# Tyrosine phosphorylation in human HCT116 colorectal carcinoma cells after a regorafenib, vemurafenib and GDC-0994 combination

HCT116 colorectal carcinoma cells were exposed for 2 hours to a low-dose three-drug combination chosen by a phenotypic optimization search, or to DMSO vehicle, and tyrosine-phosphorylated peptides were enriched with an anti-phosphotyrosine antibody before mass spectrometry. Regorafenib is a multikinase inhibitor acting on VEGF receptors, RAF and other kinases, vemurafenib inhibits mutant BRAF, and GDC-0994 (ravoxertinib) inhibits ERK1/2.

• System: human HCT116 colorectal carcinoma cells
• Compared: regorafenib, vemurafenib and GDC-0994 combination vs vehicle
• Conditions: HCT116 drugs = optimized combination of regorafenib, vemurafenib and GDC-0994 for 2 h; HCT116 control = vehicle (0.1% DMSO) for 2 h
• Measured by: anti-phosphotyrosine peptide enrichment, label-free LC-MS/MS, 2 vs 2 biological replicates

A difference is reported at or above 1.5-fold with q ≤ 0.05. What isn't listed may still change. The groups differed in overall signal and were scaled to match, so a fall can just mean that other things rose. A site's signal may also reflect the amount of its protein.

Of 1160 phosphorylation sites compared, none was higher and 7 lower in “HCT116 drugs” than in “HCT116 control”.

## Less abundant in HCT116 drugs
gene	site	accession	name	factor	replicates_agreeing
RIPK2	Y381	O43353	Receptor-interacting serine/threonine-protein kinase 2	78-fold	2/2
SGMS2	Y59	Q8NHU3	Phosphatidylcholine:ceramide cholinephosphotransferase 2	13-fold	2/2
TNK2	Y284	Q07912	Activated CDC42 kinase 1	4.8-fold	2/2
PKP4	Y470	Q99569	Plakophilin-4	4.7-fold	2/2
PIK3AP1	Y570	Q6ZUJ8	Phosphoinositide 3-kinase adapter protein 1	3.8-fold	2/2
WASL	Y256	O00401	Actin nucleation-promoting factor WASL	3.6-fold	2/2
TNK2	Y859	Q07912	Activated CDC42 kinase 1	3.6-fold	2/2

RIPK2 Y381 falls most steeply, which fits the known off-target binding of regorafenib and other type II kinase inhibitors to RIPK2. Two sites on the non-receptor tyrosine kinase ACK1 (TNK2 Y284 and Y859) also drop. Such large folds in label-free data often mean the site fell close to the detection limit after treatment.